**Zfp512 – Zinc finger protein 512 in Rattus norvegicus**

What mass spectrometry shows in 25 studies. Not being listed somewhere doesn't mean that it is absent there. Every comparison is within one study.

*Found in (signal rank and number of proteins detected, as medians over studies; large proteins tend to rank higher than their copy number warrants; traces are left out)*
R28 cells  no. 1000 of 4200 (1 study)
INS-1E cells  no. 2200 of 10000 (1 study)
heart primordium  no. 1900 of 7200 (1 study)
neurointermediate lobe of pituitary  no. 1900 of 7400 (2 studies, 1800 to 2100)
cortical neurons  no. 1600 of 4700 (1 study)
cerebellum molecular layer  no. 1900 of 5100 (1 study)
primitive heart tube  no. 2300 of 7100 (1 study)
spinal cord  no. 2500 of 7100 (1 study)
glomerulus  no. 2300 of 6200 (1 study)
heart  no. 2400 of 6500 (2 studies, 2100 to 2800)
INS-1 cells  no. 2200 of 5000 (1 study)
medial amygdala  no. 2400 of 4500 (1 study)
kidney tubules  no. 2900 of 5900 (1 study)
thymus  no. 2400 of 3800 (1 study)
lung  no. 3300 of 7600 (2 studies, 2700 to 4000)
cerebellar white matter  no. 2700 of 4900 (1 study)
hippocampus  no. 3600 of 8000 (3 studies, 3400 to 4900)
cultured neuronal cells  no. 3200 of 6300 (1 study)
atrial cardiomyocytes  no. 2900 of 4400 (1 study)
brain  no. 3500 of 6100 (2 studies, 2600 to 4400)

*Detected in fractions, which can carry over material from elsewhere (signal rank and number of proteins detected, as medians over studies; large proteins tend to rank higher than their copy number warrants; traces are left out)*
INS-1E cells, nucleus  no. 360 of 9300 (1 study)
forebrain, nucleus  no. 150 of 850 (1 study)
L6 myoblasts, membranes  no. 1500 of 6200 (1 study)
INS-1E cells, membranes  no. 2200 of 9300 (1 study)

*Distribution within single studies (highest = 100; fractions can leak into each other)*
fractions of INS-1E cells: nucleus 100, whole 7, membranes 6

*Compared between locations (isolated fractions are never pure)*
nucleus vs total lysate — Rattus norvegicus INS-1E cells — 13× higher (n=3)